**TMEM43 TMEM43 protein, Bos taurus [A6QQR5]**

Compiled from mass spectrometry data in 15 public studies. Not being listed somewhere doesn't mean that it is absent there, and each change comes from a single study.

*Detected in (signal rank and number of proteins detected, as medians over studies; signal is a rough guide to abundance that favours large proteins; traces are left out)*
- embryo  rank 150 of 1700 (1 study)
- 4-6 cell embryo  rank 190 of 1600 (1 study)
- 8-12 cell embryo  rank 220 of 1600 (1 study)
- anterior pituitary  rank 510 of 3800 (1 study)
- rumen epithelium  rank 520 of 3000 (1 study)
- cumulus cells  rank 500 of 2100 (1 study)
- myoblasts  rank 810 of 4800 (1 study)
- kidney  rank 860 of 5200 (1 study)
- granulosa cells  rank 850 of 4100 (1 study)
- blastocyst  rank 680 of 2200 (2 studies, 660 to 690)
- milk somatic cells  rank 600 of 1500 (1 study)
- testis  rank 1100 of 4400 (1 study)
- endometrial epithelial cells  rank 690 of 1700 (1 study)
- arcuate nucleus  rank 1100 of 4300 (1 study)
- oocytes  rank 570 of 840 (1 study)

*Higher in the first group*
- conventional differentiation medium vs undifferentiated myoblasts in myoblast medium, in primary bovine myoblast lines derived from skeletal muscle and expanded in culture: 1.9x (n=2)

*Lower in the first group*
- blastocyst vs 8-12 cell stage, in pools of 4 in vivo-developed embryos from Holstein donor cows: 8.5x (n=4)

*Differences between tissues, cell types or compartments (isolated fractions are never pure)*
- ovarian cortex vs ovarian medulla, in Bos taurus decellularized extracellular matrix: 1.6x higher (n=10)